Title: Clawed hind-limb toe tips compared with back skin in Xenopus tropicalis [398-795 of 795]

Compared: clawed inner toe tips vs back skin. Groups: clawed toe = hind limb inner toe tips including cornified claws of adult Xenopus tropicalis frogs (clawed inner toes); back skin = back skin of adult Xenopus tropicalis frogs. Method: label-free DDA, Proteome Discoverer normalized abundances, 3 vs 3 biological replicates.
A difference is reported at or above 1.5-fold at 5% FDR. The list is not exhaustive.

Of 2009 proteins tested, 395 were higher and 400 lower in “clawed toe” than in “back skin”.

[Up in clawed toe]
- myl1 Myl1 protein | 4.5x, 3/3 agree
- ddx3x RNA helicase | 4.5x, 3/3 agree
- LOC116406866 titin-like | 4.5x, 3/3 agree
- dync1i2 cytoplasmic dynein 1 intermediate chain 2 isoform X2 | 4.5x, 3/3 agree
- psma5 Proteasome subunit alpha type | 4.4x, 3/3 agree
- tgm3l.2 Transglutaminase 3 like, gene 2 | 4.4x, 3/3 agree
- upf1 UPF1 regulator of nonsense transcripts homolog | 4.3x, 3/3 agree
- ewsr1 RNA-binding protein EWS isoform X1 | 4.3x, 2/2 agree
- LOC100487636 chymotrypsin inhibitor Ani s 6 | 4.3x, 3/3 agree
- XENTR_v90026147mg Alpha-2-macroglobulin-like | 4.3x, 2/2 agree
- itga6 Integrin subunit alpha 6 | 4.3x, 3/3 agree
- n4bp2l2 Pyruvate dehydrogenase E1 component subunit alpha | 4.3x, 3/3 agree
- ptma Prothymosin alpha | 4.3x, 3/3 agree
- hrg Hrg protein | 4.2x, 3/3 agree
- myof.1 Myoferlin, gene 1 | 4.2x, 3/3 agree
- gan Giant axonal neuropathy (Gigaxonin) | 4.2x, 3/3 agree
- hnrnpk Heterogeneous nuclear ribonucleoprotein K | 4.2x, 3/3 agree
- LOC108648789 Prostasin | 4.2x, 3/3 agree
- mapk14 mitogen-activated protein kinase | 4.2x, 3/3 agree
- pof1b Premature ovarian failure, 1B | 4.2x, 3/3 agree
- sfpq Splicing factor proline and glutamine-rich | 4.1x, 3/3 agree
- acadl Long-chain specific acyl-CoA dehydrogenase, mitochondrial | 4.1x, 3/3 agree
- pld3 5'-3' exonuclease PLD3 | 4.1x, 3/3 agree
- rps6ka1 non-specific serine/threonine protein kinase | 4.1x, 3/3 agree
- zbtb1 RNA helicase | 4x, 3/3 agree
- farsa phenylalanine--tRNA ligase | 4x, 3/3 agree
- thbs4 Thrombospondin 4 | 4x, 3/3 agree
- rps21 Small ribosomal subunit protein eS21 | 4x, 3/3 agree
- fmod Fibromodulin | 4x, 3/3 agree
- LOC100488770 Uncharacterized protein LOC100488770 | 3.9x, 3/3 agree
- me1 Malic enzyme | 3.9x, 3/3 agree
- pafah1b1 Lissencephaly-1 homolog | 3.9x, 3/3 agree
- kif5b Kinesin-like protein | 3.9x, 3/3 agree
- rps3 DNA-(apurinic or apyrimidinic site) lyase | 3.8x, 3/3 agree
- flii FLII actin remodeling protein | 3.8x, 3/3 agree
- LOC100037901 Hemoglobin subunit delta | 3.8x, 3/3 agree
- ppl Periplakin | 3.8x, 3/3 agree
- pfkp ATP-dependent 6-phosphofructokinase | 3.7x, 3/3 agree
- angpt4.2 ADP-ribosylation factor-like 10B | 3.7x, 3/3 agree
- nop56 NOP56 ribonucleoprotein | 3.7x, 3/3 agree
- srsf1 Serine/arginine-rich splicing factor 1 | 3.7x, 3/3 agree
- snrpa U1 small nuclear ribonucleoprotein A | 3.6x, 3/3 agree
- col4a6 Collagen, type IV, alpha 6 | 3.6x, 3/3 agree
- hnrnpu Heterogeneous nuclear ribonucleoprotein U (scaffold attachment factor A) | 3.6x, 3/3 agree
- trim29 tripartite motif-containing protein 29 isoform X2 | 3.6x, 3/3 agree
- lmnb2 Lamin-B2 | 3.6x, 3/3 agree
- sae1 SUMO-activating enzyme subunit 1 | 3.6x, 3/3 agree
- krt61 Keratin 61 | 3.5x, 3/3 agree
- adss1 Adenylosuccinate synthetase isozyme 1 | 3.5x, 3/3 agree
- ninj2 Ninjurin-2 | 3.5x, 3/3 agree
- myh14 Myosin, heavy chain 14, non-muscle | 3.5x, 3/3 agree
- hnrnpl Heterogeneous nuclear ribonucleoprotein L | 3.5x, 3/3 agree
- mat2a S-adenosylmethionine synthase | 3.5x, 2/2 agree
- ran GTP-binding nuclear protein Ran | 3.5x, 3/3 agree
- LOC100488698 histone H1B-like | 3.5x, 3/3 agree
- atp5pb ATP synthase subunit b | 3.4x, 3/3 agree
- snrpd2 Small nuclear ribonucleoprotein Sm D2 | 3.4x, 3/3 agree
- adh6 Alcohol dehydrogenase 1A | 3.4x, 3/3 agree
- atp1a1 Sodium/potassium-transporting ATPase subunit alpha | 3.4x, 3/3 agree
- A0A803K1I2 PCI domain-containing protein | 3.4x, 3/3 agree
- LOC100488897 ovostatin | 3.4x, 3/3 agree
- LOC100498068 Thioredoxin | 3.4x, 3/3 agree
- eno1 phosphopyruvate hydratase | 3.4x, 3/3 agree
- myef2 Myelin expression factor 2 | 3.4x, 3/3 agree
- LOC116407951 keratin-3, type I cytoskeletal 51 kDa-like | 3.3x, 3/3 agree
- XENTR_v90026260mg Late embryogenesis abundant protein | 3.3x, 3/3 agree
- hbd Hemoglobin subunit delta | 3.3x, 3/3 agree
- gapvd1 GTPase-activating protein and VPS9 domain-containing protein 1 isoform X1 | 3.3x, 3/3 agree
- phb1 Prohibitin | 3.3x, 3/3 agree
- strap Serine/threonine kinase receptor-associated protein | 3.3x, 3/3 agree
- ilf3 Interleukin enhancer-binding factor 3 | 3.3x, 3/3 agree
- hnrnpdl Heterogeneous nuclear ribonucleoprotein D-like | 3.2x, 3/3 agree
- eif3d Eukaryotic translation initiation factor 3 subunit D | 3.2x, 3/3 agree
- hes4 Fatty acid synthase | 3.2x, 3/3 agree
- sptbn2 Spectrin beta chain | 3.1x, 3/3 agree
- rps18 40S ribosomal protein S18 | 3.1x, 3/3 agree
- HBA-L4 alpha Globin larval-4 | 3.1x, 3/3 agree
- rps19 40S ribosomal protein S19 | 3.1x, 3/3 agree
- ccdc6 Coiled-coil domain containing 6 | 3.1x, 3/3 agree
- gls glutaminase | 3.1x, 3/3 agree
- rae1 Rae1 protein homolog | 3x, 3/3 agree
- ppm1b Protein phosphatase, Mg2+/Mn2+-dependent 1B | 3x, 3/3 agree
- ogdh oxoglutarate dehydrogenase (succinyl-transferring) | 3x, 3/3 agree
- sf3b1 Splicing factor 3B subunit 1 | 3x, 3/3 agree
- krt59 Keratin 59 | 3x, 3/3 agree
- XB5889096 Myosin-binding protein C, fast-type-like | 2.9x, 3/3 agree
- ppp2r2a Serine/threonine-protein phosphatase 2A 55 kDa regulatory subunit B | 2.9x, 3/3 agree
- LOC100144965 LOC100144965 protein | 2.9x, 3/3 agree
- znf326 DBIRD complex subunit ZNF326 isoform X1 | 2.9x, 3/3 agree
- tpp2 Tripeptidyl-peptidase 2 | 2.8x, 3/3 agree
- endou Protein endoU | 2.8x, 3/3 agree
- EIF3C Eukaryotic translation initiation factor 3 subunit C | 2.8x, 3/3 agree
- krt7 Keratin 7 | 2.8x, 3/3 agree
- rps10 Ribosomal protein S10 | 2.8x, 3/3 agree
- rps15a 40S ribosomal protein S15a | 2.8x, 3/3 agree
- scml4 40S ribosomal protein S20 | 2.8x, 3/3 agree
- A0A803JZX9 Protein NipSnap homolog 3A-like | 2.8x, 3/3 agree
- cops3 COP9 signalosome complex subunit 3 | 2.8x, 3/3 agree
- cotl1 Coactosin-like 1 | 2.7x, 3/3 agree
- col16a1 collagen alpha-1(XVI) chain isoform X3 | 2.7x, 3/3 agree
- coq9 Ubiquinone biosynthesis protein COQ9, mitochondrial | 2.7x, 3/3 agree
- rock1 non-specific serine/threonine protein kinase | 2.7x, 3/3 agree
- tst Tst protein | 2.7x, 3/3 agree
- cldn4 Claudin | 2.7x, 3/3 agree
- rtn4 Reticulon | 2.7x, 3/3 agree
- LOC116408250 Resistin-like beta | 2.7x, 3/3 agree
- psma7 Proteasome subunit alpha type | 2.7x, 3/3 agree
- cops4 COP9 signalosome complex subunit 4 | 2.7x, 3/3 agree
- ezr Ezrin | 2.7x, 3/3 agree
- sptan1 Spectrin, alpha, non-erythrocytic 1 | 2.6x, 3/3 agree
- anxa1.3 Annexin | 2.6x, 3/3 agree
- ppia Peptidyl-prolyl cis-trans isomerase | 2.6x, 3/3 agree
- XB5967085 MAC-inhibitory protein | 2.6x, 3/3 agree
- mgc69473 Uncharacterized protein LOC407914 | 2.6x, 3/3 agree
- csnk2a1 Casein kinase 2, alpha 1 polypeptide | 2.6x, 3/3 agree
- fam120c constitutive coactivator of PPAR-gamma-like protein 2 isoform X1 | 2.5x, 3/3 agree
- niban2 LOC100145245 protein | 2.5x, 3/3 agree
- fubp3 Far upstream element binding protein 3 | 2.5x, 3/3 agree
- LOC116406949 S_100 domain-containing protein | 2.5x, 3/3 agree
- ndufa10 NADH dehydrogenase [ubiquinone] 1 alpha subcomplex subunit 10, mitochondrial | 2.5x, 3/3 agree
- hspa8 Heat shock protein family A (Hsp70) member 8 | 2.5x, 3/3 agree
- skp1 S-phase kinase-associated protein 1 | 2.5x, 3/3 agree
- mapre1 Microtubule-associated protein RP/EB family member 1 | 2.5x, 3/3 agree
- slc3a2 4F2 cell-surface antigen heavy chain | 2.5x, 3/3 agree
- rab11a RAB11A, member RAS oncogene family | 2.4x, 3/3 agree
- ahsg Alpha-2-HS-glycoprotein | 2.4x, 3/3 agree
- ywhaz 14-3-3 protein zeta | 2.4x, 3/3 agree
- nt5c1a 5'-nucleotidase, cytosolic IA | 2.4x, 3/3 agree
- lsm3 U6 snRNA-associated Sm-like protein LSm3 | 2.3x, 3/3 agree
- eml1 Echinoderm microtubule-associated protein-like 1 | 2.3x, 3/3 agree
- rtcb RNA-splicing ligase RtcB homolog | 2.3x, 3/3 agree
- ctnnd1 Ctnnd1 protein | 2.3x, 3/3 agree
- eif4a3.1 RNA helicase | 2.3x, 3/3 agree
- hadha enoyl-CoA hydratase | 2.3x, 3/3 agree
- coro7 Coronin | 2.3x, 3/3 agree
- dnaja2 DnaJ heat shock protein family (Hsp40) member A2 | 2.3x, 3/3 agree
- lars1 leucine--tRNA ligase | 2.3x, 3/3 agree
- scgn Secretagogin | 2.3x, 3/3 agree
- LOC101730710 Glutathione S-transferase | 2.3x, 3/3 agree
- pgm2 Phosphoglucomutase-2 | 2.2x, 3/3 agree
- ywhaq 14-3-3 protein theta | 2.2x, 3/3 agree
- hspa4 Heat shock 70 kDa protein 4 | 2.2x, 3/3 agree
- ctsa Carboxypeptidase | 2.2x, 3/3 agree
- rps11 40S ribosomal protein S11 | 2.2x, 3/3 agree
- pgd 6-phosphogluconate dehydrogenase, decarboxylating | 2.2x, 3/3 agree
- ctnnb1 Catenin (Cadherin-associated protein), beta 1, 88kDa | 2.2x, 3/3 agree
- tubb4 Elongation factor Tu | 2.2x, 3/3 agree
- cox5a Cytochrome c oxidase subunit 5A, mitochondrial | 2.2x, 3/3 agree
- arpc1a Actin-related protein 2/3 complex subunit | 2.2x, 3/3 agree
- sub1 Activated RNA polymerase II transcriptional coactivator p15 | 2.1x, 3/3 agree
- prx Periaxin | 2.1x, 3/3 agree
- tnc Tenascin C | 2.1x, 3/3 agree
- copb2 Coatomer subunit beta' | 2.1x, 3/3 agree
- anapc15 Proteasome subunit alpha type | 2.1x, 3/3 agree
- A0A803K6C5 Proteasome subunit alpha type-1 | 2.1x, 3/3 agree
- psmd11 26S proteasome non-ATPase regulatory subunit 11 | 2.1x, 3/3 agree
- uchl3 Ubiquitin carboxyl-terminal hydrolase | 2.1x, 3/3 agree
- erh Enhancer of rudimentary homolog | 2.1x, 3/3 agree
- eif4a1 RNA helicase | 2.1x, 3/3 agree
- itgb4 Integrin beta | 2.1x, 3/3 agree
- rpl13 60S ribosomal protein L13 | 2.1x, 3/3 agree
- serbp1 SERPINE1 mRNA binding protein 1 | 2.1x, 3/3 agree
- tcp1 T-complex protein 1 subunit alpha | 2.1x, 3/3 agree
- eif6 Eukaryotic translation initiation factor 6 | 2.1x, 3/3 agree
- eif2s2 Eukaryotic translation initiation factor 2 subunit beta | 2.1x, 3/3 agree
- rps4x 40S ribosomal protein S4 | 2x, 3/3 agree
- rpl7 60S ribosomal protein L7 | 2x, 3/3 agree
- cbr1.2 carbonyl reductase (NADPH) | 2x, 3/3 agree
- cd44 CD44 antigen | 2x, 3/3 agree
- taldo1 Transaldolase | 2x, 3/3 agree
- got2 Aspartate aminotransferase, mitochondrial | 2x, 3/3 agree
- psma3 Proteasome subunit alpha type | 1.9x, 3/3 agree
- psmc6 26S protease regulatory subunit 10B | 1.9x, 3/3 agree
- cltc Clathrin heavy chain | 1.9x, 3/3 agree
- krt8.1 Keratin 8 | 1.9x, 3/3 agree
- khsrp KH-type splicing regulatory protein | 1.9x, 3/3 agree
- arpc1b Actin-related protein 2/3 complex subunit | 1.9x, 3/3 agree
- rpl12 60S ribosomal protein L12 | 1.9x, 3/3 agree
- dlst Dihydrolipoyllysine-residue succinyltransferase component of 2-oxoglutarate dehydrogenase complex, mitochondrial | 1.9x, 3/3 agree
- dynll1 Dynein light chain | 1.9x, 3/3 agree
- psme1 Proteasome (Prosome macropain) activator subunit 1 (Pa28 alpha) | 1.9x, 3/3 agree
- lmna Lamin A/C | 1.8x, 3/3 agree
- psmd2 26S proteasome non-ATPase regulatory subunit 2 | 1.8x, 3/3 agree
- rpl8 Large ribosomal subunit protein uL2 | 1.8x, 3/3 agree
- flnb filamin-B isoform X5 | 1.8x, 3/3 agree
- atp5f1a ATP synthase subunit alpha | 1.8x, 3/3 agree
- mvp Major vault protein | 1.8x, 3/3 agree
- farsb Phenylalanine--tRNA ligase beta subunit | 1.7x, 3/3 agree
- arpc4 Actin-related protein 2/3 complex subunit 4 | 1.7x, 3/3 agree
- pura Purine-rich element-binding protein A | 1.7x, 3/3 agree
- rps9 40S ribosomal protein S9 | 1.7x, 3/3 agree

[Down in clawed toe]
- nans N-acetylneuraminate synthase | 5.5x, 3/3 agree
- LOC116411092 enolase-phosphatase E1-like | 5.5x, 2/2 agree
- XB5806080 Immununoglobulin light chain | 5.5x, 2/2 agree
- LOC116407649 xenoxin-1-like | 5.5x, 3/3 agree
- oat.2 ornithine aminotransferase | 5.4x, 2/2 agree
- sdcbp Syndecan binding protein (Syntenin) | 5.3x, 3/3 agree
- P84387 Antimicrobial peptide 1 | 5.3x, 3/3 agree
- dbn1 Drebrin 1 | 5.3x, 3/3 agree
- gsta4 glutathione transferase | 5.3x, 2/2 agree
- gna13 Guanine nucleotide binding protein (G protein), alpha 13 | 5.3x, 3/3 agree
- ngfr Nerve growth factor receptor | 5.3x, 3/3 agree
- lrpap1 LOC100038258 protein | 5.3x, 2/2 agree
- pycr1 Pyrroline-5-carboxylate reductase | 5.2x, 3/3 agree
- pcbd2 4a-hydroxytetrahydrobiopterin dehydratase | 5.2x, 2/2 agree
- lta4h Leukotriene A4 hydrolase | 5.2x, 3/3 agree
- LOC100497003 Nicotinamide N-methyltransferase | 5.2x, 3/3 agree
- atp6v1h V-type proton ATPase subunit H | 5.1x, 3/3 agree
- dhrs11 Dehydrogenase/reductase (SDR family) member 11 | 5.1x, 2/2 agree
- P84382 Antimicrobial peptide 2 | 5.1x, 3/3 agree
- dync1li2 Dynein light intermediate chain | 5.1x, 3/3 agree
- clic6 Chloride intracellular channel 6 | 5.1x, 3/3 agree
- uba2 SUMO-activating enzyme subunit 2 | 5.1x, 2/2 agree
- ehd1 EH domain-containing protein 1 | 5x, 3/3 agree
- rtf2 Inter-alpha-trypsin inhibitor heavy chain 2 | 4.9x, 3/3 agree
- pgrmc1 Progesterone receptor membrane component 1 | 4.9x, 3/3 agree
- rheb GTP-binding protein Rheb | 4.9x, 3/3 agree
- lrpprc Leucine-rich PPR motif-containing protein, mitochondrial | 4.9x, 3/3 agree
- XB5894820 LOC100135146 protein | 4.8x, 3/3 agree
- prdx4 Peroxiredoxin 4 | 4.8x, 3/3 agree
- itih4 Inter-alpha-trypsin inhibitor heavy chain family member 4 | 4.7x, 3/3 agree
- srpx Sushi repeat containing protein X-linked | 4.7x, 3/3 agree
- gnmt Glycine N-methyltransferase | 4.7x, 3/3 agree
- gmfb Glia maturation factor | 4.7x, 3/3 agree
- gldc Glycine cleavage system P protein | 4.7x, 3/3 agree
- col5a1 Collagen, type V, alpha 1 | 4.7x, 3/3 agree
- ahnak2 titin | 4.6x, 3/3 agree
- gsto1 Glutathione S-transferase omega | 4.6x, 2/2 agree
- macroh2a1 Core histone macro-H2A | 4.6x, 3/3 agree
- vat1 Vesicle amine transport 1 | 4.6x, 3/3 agree
- rplp1 60S acidic ribosomal protein P1 | 4.5x, 3/3 agree
- gnai2 Guanine nucleotide-binding protein (G protein), alpha-inhibiting activity polypeptide 2 | 4.5x, 3/3 agree
- csdc2 Csdc2 protein | 4.5x, 3/3 agree
- P84384 Antimicrobial peptide 4 | 4.5x, 3/3 agree
- scfd1 Sec1 family domain-containing 1 | 4.5x, 3/3 agree
- bola2 bolA family member 2 | 4.5x, 3/3 agree
- rac1 Rac family small GTPase 1 | 4.5x, 3/3 agree
- fbln5 Fibulin-5 | 4.4x, 3/3 agree
- mgc88898 MGC88898 protein isoform X1 | 4.4x, 3/3 agree
- nutf2 Nuclear transport factor 2 | 4.4x, 3/3 agree
- rbms1 RNA binding motif, single stranded interacting protein 1 | 4.4x, 3/3 agree
- rpl34 60S ribosomal protein L34 | 4.3x, 3/3 agree
- LOC101734287 Uncharacterized LOC101734287 | 4.3x, 3/3 agree
- impdh1 Inosine-5'-monophosphate dehydrogenase | 4.3x, 3/3 agree
- fbn1 Fibrillin-1 | 4.3x, 3/3 agree
- sec24d SEC24 homolog D, COPII coat complex component | 4.3x, 3/3 agree
- gyg1 Glycogenin | 4.3x, 3/3 agree
- nrdc Nardilysin convertase | 4.2x, 3/3 agree
- mtx2 Metaxin 2 | 4.2x, 3/3 agree
- LOC101735031 Nicotinamide N-methyltransferase | 4.1x, 2/2 agree
- hmgb3 High mobility group box 3 | 4.1x, 3/3 agree
- cndp2 CNDP dipeptidase 2 (Metallopeptidase M20 family) | 4.1x, 3/3 agree
- LOC100496148 Galectin | 4.1x, 3/3 agree
- itih3 inter-alpha-trypsin inhibitor heavy chain H3 | 4x, 3/3 agree
- psmd1 26S proteasome non-ATPase regulatory subunit 1 | 4x, 3/3 agree
- lgals1.1 Galectin | 4x, 3/3 agree
- mat1a S-adenosylmethionine synthase | 4x, 3/3 agree
- ttr Transthyretin | 4x, 3/3 agree
- sod2 Superoxide dismutase | 3.9x, 3/3 agree
- rtraf RNA transcription, translation and transport factor protein | 3.9x, 3/3 agree
- clic1 Chloride intracellular channel protein | 3.9x, 3/3 agree
- hnrnpd AUF1 | 3.9x, 3/3 agree
- cd59 CD59 glycoprotein | 3.8x, 3/3 agree
- srp54 Signal recognition particle 54 kDa protein | 3.8x, 3/3 agree
- larp1 la-related protein 1 isoform X3 | 3.8x, 3/3 agree
- oxsr1 non-specific serine/threonine protein kinase | 3.7x, 3/3 agree
- hpd 4-hydroxyphenylpyruvate dioxygenase | 3.7x, 3/3 agree
- sypl1 Synaptophysin-like 1 | 3.7x, 3/3 agree
- cd63 Tetraspanin | 3.7x, 3/3 agree
- tnxb tenascin-X isoform X1 | 3.6x, 3/3 agree
- prxl2b Prostamide/prostaglandin F synthase | 3.6x, 3/3 agree
- wars1 Tryptophan--tRNA ligase, cytoplasmic | 3.6x, 3/3 agree
- cavin1 MGC89141 protein | 3.6x, 3/3 agree
- serpina3k-prov Serpina3k-prov protein | 3.5x, 3/3 agree
- pnp Purine nucleoside phosphorylase | 3.5x, 3/3 agree
- eloc Elongin-C | 3.5x, 3/3 agree
- lrp1 LDL receptor-related protein 1 | 3.5x, 3/3 agree
- hint2 Histidine triad nucleotide binding protein 2 | 3.5x, 3/3 agree
- nid1 Nidogen 1 | 3.5x, 3/3 agree
- prps1 ribose-phosphate diphosphokinase | 3.4x, 3/3 agree
- sptbn1 Spectrin beta chain | 3.4x, 3/3 agree
- crtap Cartilage associated protein | 3.4x, 3/3 agree
- cnn2 Calponin | 3.4x, 3/3 agree
- A0A803JK78 Uncharacterized protein | 3.3x, 3/3 agree
- bcat2 Branched-chain-amino-acid aminotransferase | 3.3x, 3/3 agree
- lrg1 Leucine-rich alpha-2-glycoprotein 1 | 3.3x, 3/3 agree
- plcd3 Phosphoinositide phospholipase C | 3.3x, 3/3 agree
- tubb6 Tubulin beta chain | 3.3x, 3/3 agree
- gstt1 glutathione transferase | 3.3x, 3/3 agree
- serpinh1 Serpin H1 | 3.3x, 3/3 agree
- spr Sepiapterin reductase | 3.2x, 3/3 agree
- gfpt1 glutamine--fructose-6-phosphate transaminase (isomerizing) | 3.2x, 3/3 agree
- atp2b3 Calcium-transporting ATPase | 3.2x, 3/3 agree
- lamc1 Laminin subunit gamma-1 | 3.2x, 3/3 agree
- pgm5 Phosphoglucomutase 5 | 3.2x, 3/3 agree
- psmb4 Proteasome subunit beta | 3.2x, 3/3 agree
- tubb4b Tubulin beta chain | 3.2x, 3/3 agree
- A0A6I8RH99 AP-2 complex subunit alpha | 3.2x, 3/3 agree
- pdlim7 PDZ and LIM domain 7 | 3.1x, 3/3 agree
- rpl27a 60S ribosomal protein L27a | 3.1x, 3/3 agree
- LOC100488346 Calcium-transporting ATPase | 3.1x, 3/3 agree
- LOC100125139 LOC100125139 protein | 3.1x, 3/3 agree
- rida 2-iminobutanoate/2-iminopropanoate deaminase | 3x, 3/3 agree
- skiv2 Ski2 like RNA helicase | 3x, 3/3 agree
- gorasp2 Golgi reassembly stacking protein 2 | 3x, 3/3 agree
- snu13 NHP2-like protein 1 | 3x, 3/3 agree
- akr1a1 Aldo-keto reductase family 1 member A1 | 3x, 3/3 agree
- ddb1 DNA damage-binding protein 1 | 3x, 3/3 agree
- stxbp3 Syntaxin-binding protein 3 | 3x, 3/3 agree
- alpl Alkaline phosphatase | 3x, 3/3 agree
- aldh9a1 4-trimethylaminobutyraldehyde dehydrogenase | 3x, 3/3 agree
- vapb VAMP (vesicle-associated membrane protein)-associated protein B and C | 3x, 3/3 agree
- cavin2 Caveolae-associated protein 2 | 3x, 3/3 agree
- A0A803JX05 Heterogeneous nuclear ribonucleoprotein A0 | 2.9x, 3/3 agree
- a2m A2m protein | 2.9x, 3/3 agree
- trim69.1 Tripartite motif-containing 69, gene 1 | 2.9x, 3/3 agree
- synpo2 synaptopodin-2 | 2.9x, 3/3 agree
- kpna3 Importin subunit alpha | 2.9x, 3/3 agree
- LOC101732059 Histone H2A | 2.9x, 3/3 agree
- LOC734128 LOC734128 protein | 2.8x, 3/3 agree
- abcf1 ATP-binding cassette sub-family F member 1 | 2.8x, 3/3 agree
- pcsk1 Neuroendocrine convertase 1 | 2.8x, 3/3 agree
- banf1 barrier-to-autointegration factor | 2.8x, 3/3 agree
- col21a1 collagen alpha-1(XXI) chain | 2.8x, 3/3 agree
- aebp1 AE binding protein 1 | 2.8x, 3/3 agree
- LOC100498622 Sex hormone-binding globulin | 2.7x, 3/3 agree
- col12a1 Collagen, type XII, alpha 1 | 2.7x, 3/3 agree
- XENTR_v90027194mg Dynamin-1-like protein | 2.7x, 3/3 agree
- pygm Alpha-1,4 glucan phosphorylase | 2.7x, 3/3 agree
- uba5 Ubiquitin-like modifier-activating enzyme 5 | 2.7x, 3/3 agree
- XENTR_v90029495mg von Willebrand factor A domain containing 5A | 2.7x, 3/3 agree
- ilf2 Interleukin enhancer-binding factor 2 homolog | 2.7x, 3/3 agree
- fahd2a Fumarylacetoacetate hydrolase domain containing 2A | 2.7x, 3/3 agree
- rpl38 60S ribosomal protein L38 | 2.7x, 3/3 agree
- rps24 40S ribosomal protein S24 | 2.6x, 3/3 agree
- nmral1 NmrA-like family domain containing 1 | 2.6x, 3/3 agree
- myh9 myosin-9 isoform X1 | 2.6x, 3/3 agree
- acly ATP-citrate synthase | 2.6x, 3/3 agree
- sar1a GTP-binding protein SAR1a | 2.6x, 3/3 agree
- itgb1 Integrin beta | 2.6x, 3/3 agree
- pls1 LOC100170476 protein | 2.6x, 3/3 agree
- glo1 Lactoylglutathione lyase | 2.5x, 3/3 agree
- pfn2 Profilin | 2.5x, 3/3 agree
- uqcrc1 cytochrome b-c1 complex subunit 1, mitochondrial isoform X1 | 2.5x, 3/3 agree
- anxa6 Annexin | 2.5x, 3/3 agree
- ssr1 Translocon-associated protein subunit alpha | 2.5x, 3/3 agree
- ephx2 Epoxide hydrolase 2, cytoplasmic | 2.4x, 3/3 agree
- fbp1 fructose-bisphosphatase | 2.4x, 3/3 agree
- aldob Fructose-bisphosphate aldolase | 2.4x, 3/3 agree
- avil Advillin | 2.4x, 3/3 agree
- rpl23 60S ribosomal protein L23 | 2.4x, 3/3 agree
- ddah2 dimethylargininase | 2.4x, 3/3 agree
- actb Actin, cytoplasmic 1 | 2.4x, 3/3 agree
- actg1 Actin, cytoplasmic 2 | 2.4x, 3/3 agree
- gsk3a ADP-ribosylation factor | 2.4x, 3/3 agree
- actn1 alpha-actinin-1 isoform X1 | 2.4x, 3/3 agree
- msn Moesin | 2.3x, 3/3 agree
- vcan Versican | 2.3x, 3/3 agree
- LOC100498635 Uncharacterized protein LOC100498635 | 2.3x, 3/3 agree
- serpinf1 Serpin peptidase inhibitor, clade F (alpha-2 antiplasmin, pigment epithelium-derived factor), member 1 | 2.3x, 3/3 agree
- emilin2 Elastin microfibril interfacer 2 | 2.3x, 3/3 agree
- aldh7a1 aldehyde dehydrogenase (NAD(+)) | 2.3x, 3/3 agree
- LOC101734536 cysteine-rich venom protein 1-like | 2.3x, 3/3 agree
- LOC116407694 Uncharacterized protein LOC116407694 | 2.2x, 3/3 agree
- hspd1 60 kDa heat shock protein, mitochondrial | 2.2x, 3/3 agree
- rpl21 60S ribosomal protein L21 | 2.2x, 3/3 agree
- pebp1.2 Phosphatidylethanolamine-binding protein 1, gene 2 | 2.2x, 3/3 agree
- txn Thioredoxin | 2.2x, 3/3 agree
- rab2a RAB2A, member RAS oncogene family | 2.2x, 3/3 agree
- bpnt1 3'(2'), 5'-bisphosphate nucleotidase 1 | 2.2x, 3/3 agree
- rps26 40S ribosomal protein S26 | 2.2x, 3/3 agree
- txndc5 protein disulfide-isomerase | 2.2x, 3/3 agree
- serpinb11 Serpin peptidase inhibitor, clade B (ovalbumin), member 11 | 2.1x, 3/3 agree
- gzmh Granzyme H | 2.1x, 3/3 agree
- arl1 ADP ribosylation factor-like GTPase 1 | 2.1x, 3/3 agree
- lama4 Laminin subunit alpha 4 | 2.1x, 3/3 agree
- tmed10 Transmembrane emp24-like-trafficking protein 10 (yeast) | 2.1x, 3/3 agree
- acat1 Acetyl-CoA acetyltransferase, mitochondrial | 2.1x, 3/3 agree
- cct4 T-complex protein 1 subunit delta | 2.1x, 3/3 agree
- pcmt1 Protein-L-isoaspartate O-methyltransferase | 2x, 3/3 agree
- anp32e Acidic nuclear phosphoprotein 32 family member E | 2x, 3/3 agree
- prdx6 Peroxiredoxin-6 | 2x, 3/3 agree
- f2 Prothrombin | 2x, 3/3 agree
- efhd1 EF-hand domain family member D1 | 2x, 3/3 agree
- tbp Thioredoxin domain-containing protein 12 | 2x, 3/3 agree
- cth Cystathionine gamma-lyase | 2x, 3/3 agree
- ahnak neuroblast differentiation-associated protein AHNAK isoform X7 | 2x, 3/3 agree
- calu Calumenin | 2x, 3/3 agree
- serpina1 alpha-1-antitrypsin isoform X1 | 1.9x, 3/3 agree
- tpd52 Tumor protein D52 | 1.9x, 3/3 agree
- ndrg2 Protein NDRG2 | 1.9x, 3/3 agree
- pfn1 Profilin | 1.9x, 3/3 agree
- A0A803J2G3 Cystatin domain-containing protein | 1.9x, 3/3 agree
- ehd2 EH domain-containing 2 | 1.9x, 3/3 agree
- vwa5a von Willebrand factor A domain-containing protein 5A | 1.9x, 3/3 agree
- flna filamin-A isoform X3 | 1.9x, 3/3 agree
- pdcd6ip Programmed cell death 6-interacting protein | 1.8x, 3/3 agree
- rab7a RAB7A, member RAS oncogene family | 1.8x, 3/3 agree